Title: PLPPR3 Phospholipid phosphatase-related protein type 3, Homo sapiens

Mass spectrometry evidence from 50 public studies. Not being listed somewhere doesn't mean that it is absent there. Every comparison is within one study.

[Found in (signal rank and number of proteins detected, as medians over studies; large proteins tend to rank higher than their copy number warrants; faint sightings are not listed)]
• subplate	rank 370 of 830 (1 study)
• iPSC-derived cortical neurons	rank 890 of 4600 (1 study)
• spinal cord	rank 460 of 820 (1 study)
• midbrain organoids	rank 870 of 2500 (1 study)
• dorsal subventricular zone	rank 520 of 770 (1 study)
• striatum	rank 560 of 840 (1 study)
• cerebellar white matter	rank 580 of 890 (1 study)
• pluripotent stem cell-derived neurons	rank 1300 of 4100 (1 study)
• induced neurons	rank 1800 of 6700 (4 studies, 940 to 3000)
• iPSC-derived neurons	rank 1900 of 6800 (4 studies, 970 to 2700)
• hippocampal graft (Homo sapiens with Mus musculus)	rank 2100 of 7600 (1 study)
• iPSC-derived neural cells	rank 2200 of 8300 (1 study)
• cortical organoids	rank 2100 of 4900 (3 studies, 1200 to 2100)
• iPSC-derived dopaminergic neurons	rank 2900 of 8800 (1 study)
• cerebral organoids	rank 2800 of 6900 (2 studies, 2100 to 3600)
• iPSC-derived midbrain dopaminergic neurons	rank 3000 of 6800 (2 studies, 1800 to 4200)
• brain organoids (Homo sapiens with Oropouche virus)	rank 2700 of 5200 (1 study)
• iPSC-derived neuronal cells	rank 3300 of 7600 (1 study)
• telencephalic organoids	rank 3000 of 5900 (1 study)
• THP-1 cells	rank 3500 of 6700 (2 studies, 2700 to 4400)
• SIG-M5 cells	rank 3400 of 5800 (1 study)
• OCI-AML3 cells	rank 3500 of 6000 (1 study)
• MAST109 cells	rank 4700 of 8700 (1 study)
• PLB-985 cells	rank 3900 of 5900 (1 study)
• MV4-11 cells	rank 4600 of 7400 (3 studies, 2800 to 5800)
• induced pluripotent stem cells	rank 5200 of 8100 (2 studies, 4400 to 6100)
• KCNR cells	rank 5700 of 8700 (1 study)
• Mast97 cells	rank 5700 of 8700 (1 study)
• COR-L24 cells	rank 5800 of 8500 (1 study)
• embryoid bodies	rank 6200 of 9500 (1 study)

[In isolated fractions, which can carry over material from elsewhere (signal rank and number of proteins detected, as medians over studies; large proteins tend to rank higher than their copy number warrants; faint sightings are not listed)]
• iPSC-derived motor neurons, synaptosomes	rank 220 of 3300 (1 study)
• fetal cortex cerebroids, cellular CHAPS-soluble fraction	rank 730 of 2700 (1 study)
• neuroblastoma xenograft, plasma membrane	rank 1200 of 4200 (1 study)

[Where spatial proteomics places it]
• plasma membrane	iNeurons

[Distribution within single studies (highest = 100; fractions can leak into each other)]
• subplate 100, spinal cord 88, striatum 65, dorsal subventricular zone 47, down to cerebellar white matter 46

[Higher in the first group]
• human acute myeloid leukaemia cells | TGS1 knockdown vs control shRNA | 1.5-fold (n=3)
• human cerebral organoids derived from stem cells | day 43 vs day 0 of differentiation | 2.7-fold (n=4)
• human cerebral organoids derived from stem cells | day 70 vs day 0 of differentiation | 5.8-fold (n=4)
• human cerebral organoids derived from stem cells | day 120 vs day 0 of differentiation | 5.3-fold (n=4)
• 10-week cortical organoids differentiated from human induced pluripotent stem cells vs human induced pluripotent stem cells (UCLiOO017-A-1 line) | cortical organoids (IDMA medium) vs undifferentiated iPSCs | 9.5-fold (n=3)
• 10-week cortical organoids differentiated from human induced pluripotent stem cells vs human induced pluripotent stem cells (UCLiOO017-A-1 line) | cortical organoids (BrainPhys medium) vs undifferentiated iPSCs | 4.8-fold (n=3)
• human neural stem cells differentiated in culture for 14 days vs human neural stem cells in culture | 14 days of differentiation (PBS) vs undifferentiated | 5.2-fold (n=3)
• embryoid bodies differentiated from human HS980 embryonic stem cells vs human HS980 embryonic stem cells | embryoid body differentiation vs undifferentiated stem cells | 5.4-fold (n=3)
• human hiPSC-derived Ngn2-induced neurons vs human hiPSCs | Ngn2-induced neurons (18 days) vs hiPSCs | 73-fold (n=2)
• H9 human embryonic stem cells differentiating into induced neurons by NGN2 induction | day 8 vs day 0 of neuronal differentiation | 1.8-fold (n=2)
• H9 human embryonic stem cells differentiating into induced neurons by NGN2 induction | day 10 vs day 0 of neuronal differentiation | 3.1-fold (n=2)
• H9 human embryonic stem cells differentiating into induced neurons by NGN2 induction | day 12 vs day 0 of neuronal differentiation | 4.2-fold (n=2)
• human iPSC-derived NGN2-induced glial-free excitatory neurons (igNeurons) differentiated from iPSCs | 9 days of differentiation vs undifferentiated iPSCs | 140-fold (n=3)
• human iPSC-derived NGN2-induced glial-free excitatory neurons (igNeurons) differentiated from iPSCs | day 15 vs day 9 of differentiation | 2.2-fold (n=3)
• human iPSC-derived NGN2-induced glial-free excitatory neurons (igNeurons) differentiated from iPSCs | day 40 neurons vs undifferentiated iPSCs | 420-fold (n=3)
• human iPSC-derived cells carrying doxycycline-inducible NGN2, cultured feeder-free | day 7 of neuronal induction vs undifferentiated iPSCs | 13-fold (n=3)
• human iPSC-derived cells carrying doxycycline-inducible NGN2, cultured feeder-free | day 14 of neuronal induction vs undifferentiated iPSCs | 32-fold (n=3)
• human KOLF2.1J iPSCs differentiated into neurons in culture | day 7 of neuronal differentiation vs undifferentiated iPSCs | 5.6-fold (n=5)
• human KOLF2.1J iPSCs differentiated into neurons in culture | day 10 of neuronal differentiation vs undifferentiated iPSCs | 12-fold (n=5)
• human KOLF2.1J iPSCs differentiated into neurons in culture | day 14 of neuronal differentiation vs undifferentiated iPSCs | 20-fold (n=5)
• human KOLF2.1J iPSCs differentiated into neurons in culture | day 21 of neuronal differentiation vs undifferentiated iPSCs | 29-fold (n=5)
• human KOLF2.1J iPSCs differentiated into neurons in culture | day 28 of neuronal differentiation vs undifferentiated iPSCs | 35-fold (n=5)
• human Ff-I01 iPSCs differentiated into hepatocyte-like cells in 2D culture | day 4 of differentiation vs day 0 iPSCs | 1.8-fold (n=2)
• human Ff-I01 iPSCs differentiated into hepatocyte-like cells in 2D culture | day 7 of differentiation vs day 0 iPSCs | 1.9-fold (n=3)
• human LUHMES cells differentiated towards neurons in culture | day 15 of differentiation vs day 0, wild type | quantified only in WT day 15 (n=3)
• intact dorsal forebrain-enriched telencephalic organoids grown from human H9 embryonic stem cells | day 90 vs day 60 | 1.7-fold (n=3)

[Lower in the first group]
• induced hepatocytes differentiated from human iPSCs in culture vs human induced pluripotent stem cells | induced hepatocytes vs iPSCs, both control | quantified only in iPSC control (n=5)
• H9 human embryonic stem cells differentiating into induced neurons by NGN2 induction | day 1 vs day 0 of neuronal differentiation | 2.7-fold (n=2)
• H9 human embryonic stem cells differentiating into induced neurons by NGN2 induction | day 2 vs day 0 of neuronal differentiation | 5.2-fold (n=2)
• H9 human embryonic stem cells differentiating into induced neurons by NGN2 induction | day 4 vs day 0 of neuronal differentiation | 4.2-fold (n=2)
• day-12 induced neurons derived from human H9 embryonic stem cells | ATG12 knockout vs wild type | 1.4-fold (n=4)
• human H9 embryonic stem cell-derived induced neurons at day 20 of differentiation | ATG12 knockout vs wild type | 1.3-fold (n=4)
• human iPSC-derived (KOLF2.1J) neurons differentiated for 21 days | HSV-1 (MOI 0.1, 5 days) vs mock infection | 2.2-fold (n=3)
• human iPSC-derived (KOLF2.1J) neurons differentiated for 21 days | HSV-1 (MOI 1, 5 days) vs mock infection | 2.9-fold (n=3)
• human Ff-I01 iPSCs differentiated into hepatocyte-like cells in 2D culture | day 21 of differentiation vs day 0 iPSCs | 2.1-fold (n=3)
• human MOLM-14 acute myeloid leukemia cells | 100 nM crenolanib vs DMSO control | 1.3-fold (n=3)
• human MOLM-14 acute myeloid leukemia cells | crenolanib plus HPI-1 combination vs DMSO control | 1.3-fold (n=3)
• human pluripotent stem cells differentiating into cerebral organoids | 8 days vs 0 min of differentiation | 1.9-fold (n=4)
• human THP-1 monocytic cells | 40 nM bis-HTE-dd-cGAMP for 18 h vs untreated | 2.8-fold (n=4)

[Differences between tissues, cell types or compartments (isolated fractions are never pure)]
• Homo sapiens iPSC-derived cortical neurons | neurites vs somata, wild-type ZNF804A | 2.3-fold higher (n=5)

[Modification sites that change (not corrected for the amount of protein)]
• S322 phosphorylation (Q6T4P5): human MIA PaCa-2 cells | 10% serum (10 min) vs untreated | 30-fold lower (n=4)
• S353 phosphorylation (Q6T4P5): human hepatocellular carcinoma cells, phosphopeptide-enriched | glucagon vs vehicle | 5.3-fold higher (n=4)
• S353 phosphorylation (Q6T4P5): human pluripotent stem cells differentiating into cerebral organoids | 8 days vs 0 min of differentiation | 1.4-fold higher (n=4)
• T394 phosphorylation (Q6T4P5): human MIA PaCa-2 cells | 10% serum (10 min) vs untreated | 59-fold higher (n=4)